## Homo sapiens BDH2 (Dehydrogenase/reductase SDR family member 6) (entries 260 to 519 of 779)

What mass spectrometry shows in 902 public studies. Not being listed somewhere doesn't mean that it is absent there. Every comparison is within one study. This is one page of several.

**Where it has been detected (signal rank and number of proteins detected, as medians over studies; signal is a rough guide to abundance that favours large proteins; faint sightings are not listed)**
- pericytes (Homo sapiens with Human immunodeficiency virus 1 with Severe acute respiratory syndrome coronavirus 2)  #2200 of 6500 (1 study)
- umbilical vein endothelial cells  #2100 of 5900 (3 studies, 1600 to 3200)
- right atrial appendage  #1700 of 3900 (1 study)
- iPSC-derived cardiomyocytes  #2100 of 6000 (5 studies, 960 to 3000)
- colon organoids  #1600 of 3300 (3 studies, 1200 to 2000)
- lung endothelial cells  #2600 of 8500 (1 study)
- ascending colon  #1300 of 2300 (1 study)
- heart left ventricle  #2000 of 5500 (3 studies, 1100 to 2900)
- aortic endothelial cells  #2200 of 6100 (2 studies, 2000 to 2400)
- pancreatic islets  #2100 of 5800 (2 studies, 940 to 3300)
- SEM cells  #2500 of 8100 (1 study)
- iPSC-derived neural cells  #2600 of 8300 (1 study)
- brain endothelial cells  #2600 of 8500 (1 study)
- RD cells (Homo sapiens with Enterovirus A71)  #1400 of 2600 (1 study)
- HEK293T cells  #2100 of 5400 (31 studies, middle half 1700 to 2700)
- leukemic stem/progenitor cells  #2500 of 7800 (1 study)
- TT cells  #2500 of 8100 (1 study)
- bone marrow plasma cells  #2200 of 5900 (1 study)
- cerebellum  #1700 of 3700 (4 studies, 940 to 2100)
- small airway  #1500 of 2600 (1 study)
- pericytes (Homo sapiens with Severe acute respiratory syndrome coronavirus 2)  #2300 of 6500 (1 study)
- skeletal muscle fibers  #1600 of 3200 (1 study)
- HEK293 Flp-In cells  #2600 of 8400 (1 study)
- myospheres  #1400 of 2500 (1 study)
- MDA-MB-231-LM2 cells  #2100 of 5600 (1 study)
- MFM223 and MDA-MB-231 cells  #2400 of 6900 (1 study)
- blood outgrowth endothelial cells  #2600 of 8300 (1 study)
- liver endothelial cells  #2700 of 8400 (1 study)
- HMy2.C1R cells  #2500 of 7700 (1 study)
- AML cells  #2200 of 5700 (2 studies, 1900 to 2500)
- premotor cortex  #1800 of 3700 (1 study)
- OCI-AML3 cells  #1600 of 2900 (1 study)
- endometrium  #1800 of 4000 (1 study)
- granulosa cells  #1900 of 4000 (4 studies, 1600 to 3000)
- bone marrow mesenchymal stem cells  #1900 of 4000 (3 studies, 820 to 3500)
- embryonic stem cells  #2500 of 7200 (5 studies, 1300 to 3600)
- cholangiocytes  #2600 of 7500 (1 study)
- SaOS-2 cells  #2500 of 7000 (1 study)
- bone marrow stromal stem cells  #1800 of 3700 (1 study)
- alveolar type 2 epithelial cells  #1500 of 2600 (1 study)
- HFF-1 cells  #2200 of 5400 (3 studies, 1400 to 3700)
- SK-MEL-147 cells  #2700 of 8000 (1 study)
- skin fibroblasts  #1900 of 4100 (7 studies, 1200 to 3200)
- microglia  #2600 of 7200 (1 study)
- CD4+CCR6+ T cells  #2100 of 5000 (1 study)
- astrocytes  #1700 of 3200 (2 studies, 1600 to 1800)
- bone marrow mesenchymal stromal cells  #2100 of 4800 (2 studies, 1800 to 2500)
- prostate cancer cells  #3000 of 9600 (1 study)
- melanoma tumor  #1600 of 2700 (1 study)
- intestinal epithelial cell monolayers  #2300 of 5500 (1 study)
- bronchial epithelial cells  #1900 of 3700 (1 study)
- LP-1 cells  #2800 of 8100 (1 study)
- trigeminal ganglion  #1500 of 2300 (1 study)
- colon mucosa  #2000 of 4200 (3 studies, 1600 to 2200)
- pancreatic stroma  #1400 of 2000 (1 study)
- iPSC-derived cardioids  #2100 of 4600 (1 study)
- interventricular septum  #2300 of 5400 (1 study)
- epidermis of skin equivalent  #1900 of 3700 (1 study)
- appendix  #1400 of 2000 (1 study)
- KGN cells  #2100 of 4600 (2 studies, 2000 to 2200)
- low-grade serous ovarian carcinoma cell lines  #2300 of 5500 (1 study)
- kidney endothelial cells  #2900 of 8500 (1 study)
- RPTEC/TERT1 cells  #1800 of 3300 (2 studies, 1600 to 2000)
- enteroids  #2500 of 6300 (1 study)
- SK-OV-3 cells  #2200 of 4900 (2 studies, 1900 to 2500)
- VL-17A cells  #2500 of 6100 (1 study)
- tonsil  #1900 of 3600 (2 studies, 1100 to 2700)
- HCC1937 cells  #2000 of 4100 (1 study)
- CHME3 cells  #2000 of 3800 (1 study)
- valve interstitial cells  #2800 of 7600 (1 study)
- HEK293 cells  #2700 of 7100 (28 studies, middle half 2000 to 4000)
- bone marrow stromal cells  #1700 of 2800 (2 studies, 990 to 2400)
- carotid atherosclerotic plaque  #2100 of 4400 (1 study)
- BT-20 cells  #2000 of 4000 (1 study)
- Ewing sarcoma xenograft tumors (Homo sapiens with Mus musculus)  #2400 of 5600 (1 study)
- coronary artery endothelial cells  #2000 of 3900 (2 studies, 1600 to 2500)
- umbilical cord blood  #1500 of 2200 (1 study)
- mesangial cells  #2700 of 6800 (1 study)
- 22Rv1 cells  #2400 of 5200 (5 studies, 1900 to 3000)
- frontal lobe  #1800 of 3000 (1 study)
- iPS cells  #2200 of 4300 (3 studies, 1900 to 2400)
- JeKo-1 cells  #2400 of 5500 (1 study)
- Ramos cells  #2400 of 5500 (4 studies, 1700 to 3100)
- Caco-2 cells  #2400 of 5200 (5 studies, 350 to 4500)
- renal proximal tubular epithelial cells  #2900 of 7500 (1 study)
- SW1463 cells  #3100 of 8600 (1 study)
- placental villi (Homo sapiens with Zika virus)  #1900 of 3200 (1 study)
- Huh7 cells (Homo sapiens with MERS coronavirus)  #2800 of 6900 (1 study)
- Huh7 cells (Homo sapiens with SARS coronavirus)  #2700 of 6500 (1 study)
- head and neck squamous cell carcinoma tumor  #3200 of 9200 (1 study)
- T24 cells  #2900 of 7700 (2 studies, 2500 to 3300)
- iPSC-derived endothelial cells  #2700 of 6700 (1 study)
- renal proximal tubular epithelial cells (Homo sapiens with BK polyomavirus)  #2900 of 7500 (1 study)
- CCRF-CEM cells  #2000 of 3600 (1 study)
- cardiac microtissue  #1900 of 3300 (1 study)
- B cells  #2400 of 4900 (2 studies, 1800 to 3000)
- SK-MEL-28 cells  #3500 of 11000 (1 study)
- LX-2 cells  #2900 of 7300 (2 studies, 2400 to 3400)
- NALM-6 cells  #3100 of 8100 (1 study)
- Caco-2 cells (Homo sapiens with Severe acute respiratory syndrome coronavirus 2)  #2500 of 5200 (3 studies, 1800 to 4400)
- DKFZ-BT66 cells  #2600 of 5700 (1 study)
- pluripotent stem cells  #2600 of 5600 (1 study)
- olfactory neuroepithelial cells  #1900 of 2900 (1 study)
- breast tumor  #2300 of 4600 (5 studies, 1000 to 2500)
- hippocampal graft (Homo sapiens with Mus musculus)  #3000 of 7600 (1 study)
- conventional CD4+ T cells  #1900 of 3000 (1 study)
- Huh-7 Lunet cells  #1800 of 2700 (1 study)
- 293T cells (Homo sapiens with Severe acute respiratory syndrome coronavirus 2)  #3000 of 7600 (1 study)
- placenta barrier model  #2900 of 7000 (1 study)
- perirhinal cortex  #2400 of 4900 (1 study)
- myocardium  #1800 of 2800 (1 study)
- MRC-5 cells  #2700 of 5900 (1 study)
- KARPAS-45 cells  #2000 of 3400 (1 study)
- LOUCY cells  #2100 of 3600 (1 study)
- 293T cells  #3000 of 7600 (1 study)
- LS174T cells  #2700 of 6000 (1 study)
- skin mast cells  #1900 of 2900 (1 study)
- fibroblasts (Homo sapiens with Murine respirovirus)  #3000 of 7300 (1 study)
- limbal epithelial stem cells  #2200 of 4100 (1 study)
- CD3+ T cells  #2000 of 3100 (1 study)
- keratinocytes  #2200 of 4000 (3 studies, 2100 to 2800)
- placental villi  #2000 of 3200 (1 study)
- iPSC-derived neurons  #2900 of 6900 (5 studies, 1800 to 4800)
- paraganglioma  #2100 of 3500 (1 study)
- NLF cells  #2100 of 3600 (1 study)
- hepatic stellate cells  #2900 of 6400 (1 study)
- muscle-tendon tissue  #2000 of 3000 (1 study)
- motor cortex  #2000 of 3000 (1 study)
- pluripotent stem cell-derived neurons  #2300 of 4100 (1 study)
- adipose tissue mast cells  #2000 of 3000 (1 study)
- skull  #2300 of 4200 (2 studies, 1900 to 2800)
- trophectoderm-like cells  #3400 of 8600 (1 study)
- craniopharyngioma  #2200 of 3600 (1 study)
- fibroblasts  #3000 of 6800 (5 studies, 1400 to 4100)
- internal thoracic artery endothelial cells  #2000 of 3000 (1 study)
- proximal tubular epithelial cells  #2900 of 6400 (1 study)
- CD8+ T cells  #2000 of 2900 (1 study)
- MRC-5 cells (Homo sapiens with Simian adenovirus Y25 with Severe acute respiratory syndrome coronavirus 2)  #2800 of 5900 (1 study)
- brain microvascular endothelial cells  #2500 of 4900 (5 studies, 2200 to 3600)
- HT-29 cells  #3500 of 9100 (3 studies, 3300 to 4600)
- MDA-MB-231 cells  #2900 of 6200 (15 studies, middle half 2300 to 4400)
- U2OS cells  #3000 of 6700 (9 studies, middle half 2500 to 3400)
- left ventricle  #2600 of 5000 (5 studies, 1600 to 3600)
- T cells  #2500 of 4600 (4 studies, 1200 to 2700)
- RCC4 cells  #2900 of 6300 (1 study)
- 3D bone model  #2100 of 3300 (1 study)
- NT2-D1 cells  #2600 of 4800 (1 study)
- SCC13 cells  #2400 of 4400 (1 study)
- bone marrow  #2300 of 3800 (2 studies, 1300 to 3300)
- endothelial cells  #2400 of 4300 (1 study)
- oral squamous cell carcinoma  #2500 of 4600 (1 study)
- NCI-H838 cells  #2100 of 3100 (1 study)
- 2102Ep cells  #2100 of 3200 (1 study)
- A549 cells  #3200 of 7400 (13 studies, middle half 2700 to 4300)
- KYSE-270 cells  #3400 of 8300 (1 study)
- patient-derived tumoroids  #3100 of 6600 (1 study)
- MCF10A cells  #3200 of 7300 (4 studies, 2600 to 5000)
- EBC-1 cells  #3200 of 7100 (1 study)
- OCI-AML2 cells  #2500 of 4400 (1 study)
- EA.hy926 cells  #3400 of 7900 (2 studies, 1700 to 5000)
- ACHN cells  #2200 of 3400 (1 study)
- A549 cells (Homo sapiens with Influenza A virus)  #3500 of 8600 (3 studies, 2400 to 4900)
- embryoid bodies  #3200 of 7200 (1 study)
- OPM-2 cells  #3400 of 8100 (1 study)
- WM239A cells  #3200 of 7200 (1 study)
- SU.86.86 cells  #3400 of 7900 (1 study)
- diffuse intrinsic pontine glioma cells  #2200 of 3300 (1 study)
- lymphoma cell lines  #3700 of 9100 (1 study)
- HK-2 cells (Homo sapiens with Severe acute respiratory syndrome coronavirus 2)  #2500 of 4300 (1 study)
- naive T cells  #2800 of 5400 (1 study)
- foreskin fibroblasts  #2800 of 5100 (2 studies, 1600 to 3900)
- MDA-MB-415 cells  #2500 of 4000 (1 study)
- luminal progenitor cells  #3000 of 5800 (1 study)
- A549-hACE2 cells  #3200 of 6700 (1 study)
- Huh7 xenograft tumor (Homo sapiens with Mus musculus)  #2600 of 4400 (1 study)
- HepG2 cells  #3300 of 7200 (15 studies, middle half 2600 to 3800)
- A673 cells  #3000 of 5900 (2 studies, 2500 to 3500)
- A-498 cells  #3400 of 7400 (1 study)
- pleura  #2900 of 5500 (1 study)
- Capan-2 cells  #2800 of 4900 (1 study)
- RPE1 cells  #2800 of 5100 (2 studies, 2600 to 3100)
- blastocyst  #3000 of 5800 (1 study)
- stem cell-derived cerebral organoids  #2900 of 5600 (1 study)
- HPB-ALL cells  #2200 of 3200 (1 study)
- Flp-In 293 cells  #3500 of 7700 (1 study)
- Huh7 cells (Homo sapiens with Severe acute respiratory syndrome coronavirus 2)  #3500 of 7600 (1 study)
- memory T cells  #3000 of 5500 (1 study)
- temporal cortex  #2900 of 5300 (1 study)
- MCF-7 cells  #3400 of 7100 (6 studies, 1800 to 5300)
- HPAC cells  #3100 of 6100 (1 study)
- NIH:OVCAR-3 cells  #2800 of 4900 (1 study)
- sperm  #2900 of 5000 (3 studies, 2700 to 3200)
- A549-hACE2 cells (Homo sapiens with Severe acute respiratory syndrome coronavirus 2)  #3300 of 6700 (1 study)
- LNCaP AI cells  #3300 of 6700 (1 study)
- Huh7 cells  #3600 of 7900 (6 studies, 2900 to 5300)
- metastatic pancreatic ductal adenocarcinoma tumor  #3400 of 7000 (1 study)
- mesenchymal stem cells  #3500 of 7200 (2 studies, 2400 to 4600)
- OECM-1 cells  #3400 of 6700 (1 study)
- IMR-90 cells  #3600 of 7500 (1 study)
- RS4;11 cells  #3100 of 5800 (1 study)
- CD8+ CAR-T cells  #3300 of 6400 (1 study)
- osteosarcoma cells  #3500 of 7100 (1 study)
- monocyte-derived macrophages  #3200 of 5700 (2 studies, 2800 to 3500)
- RKO cells  #3300 of 6300 (2 studies, 3200 to 3400)
- HFFF-TERT fibroblasts (Homo sapiens with Human betaherpesvirus 5)  #3500 of 7000 (2 studies, 3000 to 4000)
- HepAD38 cells  #2800 of 4400 (1 study)
- K562 cells  #3600 of 7300 (6 studies, 2300 to 5500)
- U937 cells  #2900 of 4700 (2 studies, 2100 to 3700)
- AC16 cells (Homo sapiens with Severe acute respiratory syndrome coronavirus 2)  #2800 of 4400 (1 study)
- iPSC-derived myoblasts  #3200 of 5700 (1 study)
- Huh1 cells  #3200 of 5900 (2 studies, 2600 to 3900)
- DLD-1 cells  #3400 of 6600 (5 studies, 2200 to 4900)
- N/TERT keratinocytes  #2900 of 4700 (1 study)
- H460 cells  #3500 of 6500 (1 study)
- BJ-5ta cells  #3400 of 6400 (1 study)
- peripheral blood leukocytes  #2800 of 4100 (1 study)
- HLE-B3 cells  #3000 of 4600 (1 study)
- CD4+ CAR-T cells  #3100 of 5100 (1 study)
- mammary epithelial and breast cancer cell lines  #2900 of 4300 (1 study)
- CaOV3 cells  #3100 of 5000 (1 study)
- iPSC-derived macrophages  #3200 of 5300 (3 studies, 2400 to 4500)
- T47D cells  #3300 of 5700 (4 studies, 2100 to 4000)
- ME-1 cells  #3300 of 5800 (1 study)
- aortic smooth muscle cells  #3200 of 5300 (1 study)
- patient-derived glioblastoma cells  #2800 of 4100 (1 study)
- OVSAHO cells  #3100 of 5000 (1 study)
- skull bone marrow  #2900 of 4300 (1 study)
- A2780 cells  #3800 of 7300 (3 studies, 3100 to 4300)
- occipital artery  #2900 of 4200 (1 study)
- Kasumi-1 cells  #3500 of 5900 (1 study)
- SK-N-BE(2)-C cells  #3100 of 4700 (1 study)
- peripheral blood mononuclear cells  #3500 of 6100 (4 studies, 1900 to 4300)
- AGS cells  #3300 of 5300 (3 studies, 3100 to 3500)
- SUM159PT cells  #3400 of 5600 (3 studies, 1900 to 4000)
- MM.1S cells  #3500 of 5900 (5 studies, 2600 to 5100)
- U1 cells (Homo sapiens with Human immunodeficiency virus 1)  #3700 of 6400 (1 study)
- liver sinusoidal endothelial cells  #3800 of 6800 (1 study)
- MelJuSo cells  #3800 of 6700 (1 study)
- HFFF2 cells  #3800 of 6700 (1 study)
- vertebra  #3500 of 5700 (1 study)
- RPMI-8226 cells  #3600 of 6200 (2 studies, 3100 to 4200)
- A549 cells (Homo sapiens with Influenza B virus)  #3400 of 5300 (1 study)
- A549-ACE2 cells (Homo sapiens with Severe acute respiratory syndrome coronavirus 2)  #3500 of 5700 (2 studies, 3500 to 3600)
- A549-ACE2 cells  #3500 of 5700 (2 studies, 3400 to 3700)
- HBEC3-KT cells  #3200 of 4600 (1 study)
- TEX cells  #3900 of 6800 (1 study)
- Ewing sarcoma cells  #4000 of 7300 (1 study)
- MDA-MB-468 cells  #3900 of 6700 (3 studies, 2900 to 3900)
- dermal microvascular endothelial cells  #3800 of 6500 (1 study)
- MV4-11 cells  #4400 of 8400 (2 studies, 3900 to 4900)
- PSN1 cells  #4600 of 8900 (1 study)
- SK-BR-3 cells  #3600 of 5600 (1 study)
- DKFZ-BT40 cells  #3600 of 5600 (1 study)
- pelvis  #3600 of 5400 (1 study)
- OVCAR-8 cells  #4000 of 6600 (1 study)
- 1321N1 cells  #5100 of 11000 (1 study)
- THP-1 macrophages  #3500 of 5200 (2 studies, 3300 to 3800)
- induced hepatocytes  #3800 of 5900 (1 study)
- SET-2 cells  #3800 of 5900 (1 study)
- K029A cells  #4000 of 6600 (1 study)